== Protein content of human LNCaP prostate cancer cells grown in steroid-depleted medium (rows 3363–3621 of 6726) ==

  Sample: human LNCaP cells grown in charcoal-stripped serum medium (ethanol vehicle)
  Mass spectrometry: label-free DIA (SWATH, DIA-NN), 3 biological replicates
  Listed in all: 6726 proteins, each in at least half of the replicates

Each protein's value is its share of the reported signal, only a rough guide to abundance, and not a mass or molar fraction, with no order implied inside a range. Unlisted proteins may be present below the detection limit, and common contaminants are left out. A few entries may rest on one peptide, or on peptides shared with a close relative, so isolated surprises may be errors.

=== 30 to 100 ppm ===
  ATP-binding cassette sub-family B member 10, mitochondrial (ABCB10)
  Mitochondrial potassium channel ATP-binding subunit (ABCB8)
  Phosphatidylserine lipase ABHD16A (ABHD16A)
  Short-chain specific acyl-CoA dehydrogenase, mitochondrial (ACADS)
  Arf-GAP with coiled-coil, ANK repeat and PH domain-containing protein 2 (ACAP2)
  Protein argonaute-2 (AGO2)
  1-acyl-sn-glycerol-3-phosphate acyltransferase epsilon (AGPAT5)
  Anterior gradient protein 2 homolog (AGR2)
  Protein ELYS (AHCTF1)
  RAC-beta serine/threonine-protein kinase (AKT2)
  N-acetylglucosamine-6-phosphate deacetylase (AMDHD2)
  DNA dC->dU-editing enzyme APOBEC-3B (APOBEC3B)
  Apolipoprotein L2 (APOL2)
  Brefeldin A-inhibited guanine nucleotide-exchange protein 1 (ARFGEF1)
  Rho GTPase-activating protein 6 (ARHGAP6)
  Protein ARK2N (ARK2N)
  Armadillo repeat-containing protein 6 (ARMC6)
  Armadillo repeat-containing protein 8 (ARMC8)
  Tether containing UBX domain for GLUT4 (ASPSCR1)
  Isoaspartyl peptidase/L-asparaginase (ASRGL1)
  Cysteine protease ATG4B (ATG4B)
  V-type proton ATPase 116 kDa subunit a 2 (ATP6V0A2)
  Beta-1,3-galactosyltransferase 6 (B3GALT6)
  Beta-1,4-galactosyltransferase 1 (B4GALT1)
  BolA-like protein 3 (BOLA3)
  BLOC-1-related complex subunit 5 (BORCS5)
  Integrator complex assembly factor BRAT1 (BRAT1)
  Biotinidase (BTD)
  Calcium/calmodulin-dependent protein kinase type II subunit gamma (CAMK2G)
  Chromobox protein homolog 6 (CBX6)
  CD59 glycoprotein (CD59)
  Cell division cycle protein 23 homolog (CDC23)
  Chromodomain-helicase-DNA-binding protein 1-like (CHD1L)
  Rab proteins geranylgeranyltransferase component A 1 (CHM)
  Charged multivesicular body protein 7 (CHMP7)
  Claudin-3 (CLDN3)
  Chloride intracellular channel protein 5 (CLIC5)
  Conserved oligomeric Golgi complex subunit 2 (COG2)
  Conserved oligomeric Golgi complex subunit 7 (COG7)
  Coilin (COIL)
  Cytochrome c oxidase assembly protein COX11, mitochondrial (COX11)
  Cleavage and polyadenylation specificity factor subunit 1 (CPSF1)
  Carnitine O-acetyltransferase (CRAT)
  Casein kinase I isoform delta (CSNK1D)
  Cystatin-C (CST3)
  Probable ATP-dependent RNA helicase DDX10 (DDX10)
  ATP-dependent RNA helicase DDX51 (DDX51)
  Derlin-2 (DERL2)
  Dehydrogenase/reductase SDR family member 13 (DHRS13)
  Pre-mRNA-splicing factor ATP-dependent RNA helicase DHX16 (DHX16)
  Probable ATP-dependent RNA helicase DHX37 (DHX37)
  Pre-mRNA-splicing factor ATP-dependent RNA helicase PRP16 (DHX38)
  Deoxyhypusine hydroxylase (DOHH)
  Zinc finger protein ubi-d4 (DPF2)
  Polycomb protein EED (EED)
  Very long chain fatty acid elongase 1 (ELOVL1)
  ER membrane protein complex subunit 10 (EMC10)
  DNA excision repair protein ERCC-6-like (ERCC6L)
  ESF1 homolog (ESF1)
  Extended synaptotagmin-2 (ESYT2)
  Exocyst complex component 4 (EXOC4)
  Exocyst complex component 7 (EXOC7)
  Protein FAM133B (FAM133B)
  Protein FAM32A (FAM32A)
  Protein FAM98A (FAM98A)
  F-box only protein 2 (FBXO2)
  FH1/FH2 domain-containing protein 1 (FHOD1)
  Peptidyl-prolyl cis-trans isomerase FKBP9 (FKBP9)
  Focadhesin (FOCAD)
  GA-binding protein alpha chain (GABPA)
  Geranylgeranyl pyrophosphate synthase (GGPS1)
  Glutathione hydrolase 1 proenzyme (GGT1)
  DNA replication complex GINS protein PSF1 (GINS1)
  DNA replication complex GINS protein PSF3 (GINS3)
  Golgin subfamily A member 1 (GOLGA1)
  Vesicle transport protein GOT1B (GOLT1B)
  Golgi-associated PDZ and coiled-coil motif-containing protein (GOPC)
  G patch domain-containing protein 2 (GPATCH2)
  General transcription factor IIH subunit 2 (GTF2H2)
  GDH/6PGL endoplasmic bifunctional protein (H6PD)
  HAUS augmin-like complex subunit 3 (HAUS3)
  E3 ubiquitin-protein ligase HECTD3 (HECTD3)
  Probable helicase with zinc finger domain (HELZ)
  Probable E3 ubiquitin-protein ligase HERC4 (HERC4)
  Protein HGH1 homolog (HGH1)
  Hydroxymethylglutaryl-CoA synthase, mitochondrial (HMGCS2)
  Protein Hook homolog 3 (HOOK3)
  Histone PARylation factor 1 (HPF1)
  11-beta-hydroxysteroid dehydrogenase type 2 (HSD11B2)
  Inactive hydroxysteroid dehydrogenase-like protein 1 (HSDL1)
  Heat shock factor protein 1 (HSF1)
  Inositol monophosphatase 2 (IMPA2)
  Integrator complex subunit 13 (INTS13)
  Importin-11 (IPO11)
  Interferon regulatory factor 3 (IRF3)
  Dyslexia-associated protein KIAA0319-like protein (KIAA0319L)
  Kinase D-interacting substrate of 220 kDa (KIDINS220)
  Kinesin light chain 2 (KLC2)
  Kynurenine--oxoglutarate transaminase 3 (KYAT3)
  L-2-hydroxyglutarate dehydrogenase, mitochondrial (L2HGDH)
  Serine beta-lactamase-like protein LACTB, mitochondrial (LACTB)
  Ragulator complex protein LAMTOR5 (LAMTOR5)
  LanC-like protein 2 (LANCL2)
  tRNA wybutosine-synthesizing protein 4 (LCMT2)
  LETM1 domain-containing protein 1 (LETMD1)
  Galectin-related protein (LGALSL)
  Leucine-rich repeat-containing protein 20 (LRRC20)
  Protein LSM14 homolog B (LSM14B)
  Mitotic spindle assembly checkpoint protein MAD1 (MAD1L1)
  Melanoma-associated antigen 3 (MAGEA3)
  Beta-mannosidase (MANBA)
  Microtubule-associated protein 2 (MAP2)
  Mitogen-activated protein kinase kinase kinase 2 (MAP3K2)
  Microtubule-associated protein tau (MAPT)
  Protein max (MAX)
  eEF1A lysine and N-terminal methyltransferase (METTL13)
  N(6)-adenosine-methyltransferase non-catalytic subunit METTL14 (METTL14)
  RNA N(6)-adenosine-methyltransferase METTL16 (METTL16)
  Microfibrillar-associated protein 1 (MFAP1)
  Mitochondrial genome maintenance exonuclease 1 (MGME1)
  [F-actin]-monooxygenase MICAL1 (MICAL1)
  MICOS complex subunit MIC13 (MICOS13)
  MOB kinase activator 3A (MOB3A)
  M-phase phosphoprotein 8 (MPHOSPH8)
  Large ribosomal subunit protein bL34m (MRPL34)
  Methionine-R-sulfoxide reductase B2, mitochondrial (MSRB2)
  Cytochrome b (MT-CYB)
  Metastasis-associated protein MTA3 (MTA3)
  Serine/threonine-protein kinase mTOR (MTOR)
  N-alpha-acetyltransferase 25, NatB auxiliary subunit (NAA25)
  Protein NCBP2AS2 (NCBP2AS2)
  Neurochondrin (NCDN)
  NADH dehydrogenase [ubiquinone] 1 alpha subcomplex assembly factor 4 (NDUFAF4)
  NADH dehydrogenase (ubiquinone) complex I, assembly factor 6 (NDUFAF6)
  NADH dehydrogenase [ubiquinone] iron-sulfur protein 6, mitochondrial (NDUFS6)
  Serine/threonine-protein kinase Nek7 (NEK7)
  Nucleolus and neural progenitor protein (NEPRO)
  Na(+)/H(+) exchange regulatory cofactor NHE-RF2 (NHERF2)
  28S rRNA (cytosine-C(5))-methyltransferase (NSUN5)
  Cytosolic 5'-nucleotidase 3A (NT5C3A)
  Nuclear pore glycoprotein p62 (NUP62)
  Nucleolar and spindle-associated protein 1 (NUSAP1)
  Deubiquitinase OTUD6B (OTUD6B)
  Proteasomal ATPase-associated factor 1 (PAAF1)
  Phosphofurin acidic cluster sorting protein 1 (PACS1)
  Protein mono-ADP-ribosyltransferase PARP9 (PARP9)
  mRNA (2'-O-methyladenosine-N(6)-)-methyltransferase (PCIF1)
  Paternally-expressed gene 3 protein (PEG3)
  Peroxisomal membrane protein PEX14 (PEX14)
  Peroxisomal membrane protein PEX16 (PEX16)
  Geranylgeranyl transferase type-1 subunit beta (PGGT1B)
  PHD finger protein 23 (PHF23)
  PITH domain-containing protein 1 (PITHD1)
  DNA-directed RNA polymerase III subunit RPC10 (POLR3K)
  Ribonuclease P protein subunit p29 (POP4)
  Liprin-alpha-1 (PPFIA1)
  Serine/threonine-protein phosphatase 2A 55 kDa regulatory subunit B delta isoform (PPP2R2D)
  Serine/threonine-protein phosphatase 4 regulatory subunit 2 (PPP4R2)
  Protein kinase C iota type (PRKCI)
  Protein arginine N-methyltransferase 6 (PRMT6)
  Serine/threonine-protein kinase PRP4 homolog (PRP4K)
  Proteasome assembly chaperone 3 (PSMG3)
  Phosphatidylserine synthase 2 (PTDSS2)
  Peptidyl-tRNA hydrolase (PTRH1)
  Pseudouridylate synthase 1 homolog (PUS1)
  tRNA pseudouridine(38/39) synthase (PUS3)
  Glutamyl-tRNA(Gln) amidotransferase subunit A, mitochondrial (QRSL1)
  Ras-related protein Rab-8B (RAB8B)
  RNA guanine-N7 methyltransferase activating subunit (RAMAC)
  RNA-binding protein 28 (RBM28)
  Recombining binding protein suppressor of hairless (RBPJ)
  Riboflavin kinase (RFK)
  Transcription factor RFX3 (RFX3)
  Serine/threonine-protein kinase RIO3 (RIOK3)
  E3 ubiquitin-protein ligase RNF14 (RNF14)
  RING-box protein 2 (RNF7)
  Ribosomal protein uL24-like (RPL26L1)
  Ribonuclease P protein subunit p14 (RPP14)
  Active regulator of SIRT1 (RPS19BP1)
  Ras-related protein R-Ras (RRAS)
  Ribosomal RNA-processing protein 7 homolog A (RRP7A)
  Protein SAAL1 (SAAL1)
  Sacsin (SACS)
  Scaffold attachment factor B2 (SAFB2)
  Sex comb on midleg-like protein 2 (SCML2)
  Succinate dehydrogenase [ubiquinone] cytochrome b small subunit, mitochondrial (SDHD)
  Protein transport protein Sec61 subunit gamma (SEC61G)
  Selenoprotein H (SELENOH)
  Thioredoxin reductase-like selenoprotein T (SELENOT)
  SH3 domain-binding protein 1 (SH3BP1)
  SHC SH2 domain-binding protein 1 (SHCBP1)
  Kidney mitochondrial carrier protein 1 (SLC25A30)
  Proton-coupled zinc antiporter SLC30A1 (SLC30A1)
  Kanadaptin (SLC4A1AP)
  Cystine/glutamate transporter (SLC7A11)
  Snurportin-1 (SNUPN)
  Sorting nexin-16 (SNX16)
  Kunitz-type protease inhibitor 1 (SPINT1)
  Steroid receptor RNA activator 1 (SRA1)
  SRSF protein kinase 2 (SRPK2)
  Serine/threonine-protein kinase 24 (STK24)
  Serine/threonine-protein kinase 26 (STK26)
  Striatin-interacting protein 1 (STRIP1)
  Syntaxin-6 (STX6)
  Syntaxin-binding protein 5-like (STXBP5L)
  Sin3 histone deacetylase corepressor complex component SDS3 (SUDS3)
  Formylglycine-generating enzyme (SUMF1)
  Sulfite oxidase, mitochondrial (SUOX)
  E3 ubiquitin-protein ligase synoviolin (SYVN1)
  Antigen peptide transporter 1 (TAP1)
  Tax1-binding protein 1 (TAX1BP1)
  TBC1 domain family member 10B (TBC1D10B)
  Tubulin-specific chaperone C (TBCC)
  Tubulin-specific chaperone E (TBCE)
  Tubulin-specific chaperone cofactor E-like protein (TBCEL)
  TATA-box-binding protein (TBP)
  Transcription elongation factor A protein-like 3 (TCEAL3)
  Transcription factor AP-4 (TFAP4)
  Dimethyladenosine transferase 1, mitochondrial (TFB1M)
  Tuftelin-interacting protein 11 (TFIP11)
  Mitochondrial import inner membrane translocase subunit Tim8 B (TIMM8B)
  Complex I assembly factor TIMMDC1, mitochondrial (TIMMDC1)
  Tight junction protein 2 (TJP2)
  Protein kish-B (TMEM167B)
  Transmembrane protein 209 (TMEM209)
  Transmembrane protein 263 (TMEM263)
  Proton-transporting V-type ATPase complex assembly regulator TMEM9 (TMEM9)
  Trinucleotide repeat-containing gene 6B protein (TNRC6B)
  Torsin-3A (TOR3A)
  Targeting protein for Xklp2 (TPX2)
  Three-prime repair exonuclease 1 (TREX1)
  tRNA (guanine(26)-N(2))-dimethyltransferase (TRMT1)
  Pre-rRNA-processing protein TSR2 homolog (TSR2)
  U5 small nuclear ribonucleoprotein TSSC4 (TSSC4)
  Tetratricopeptide repeat protein 38 (TTC38)
  Tumor suppressor candidate 2 (TUSC2)
  Gamma-taxilin (TXLNG)
  Thymidine phosphorylase (TYMP)
  Peroxisomal leader peptide-processing protease (TYSND1)
  UBX domain-containing protein 4 (UBXN4)
  Ubiquitin carboxyl-terminal hydrolase 24 (USP24)
  U3 small nucleolar RNA-associated protein 6 homolog (UTP6)
  Vang-like protein 1 (VANGL1)
  Vacuolar protein sorting-associated protein 33B (VPS33B)
  Actin-binding protein WASF2 (WASF2)
  WASH complex subunit 3 (WASHC3)
  WASH complex subunit 5 (WASHC5)
  WD repeat and FYVE domain-containing protein 1 (WDFY1)
  pre-mRNA 3' end processing protein WDR33 (WDR33)
  tRNA (guanine-N(7)-)-methyltransferase non-catalytic subunit WDR4 (WDR4)
  WD repeat-containing protein 46 (WDR46)
  WD repeat-containing protein 74 (WDR74)
  Protein Wiz (WIZ)
  Protein YIPF5 (YIPF5)
  Protein YIPF6 (YIPF6)
  Transcriptional repressor protein YY1 (YY1)
  Palmitoyltransferase ZDHHC13 (ZDHHC13)
  Palmitoyltransferase ZDHHC20 (ZDHHC20)
  Zinc finger protein 592 (ZNF592)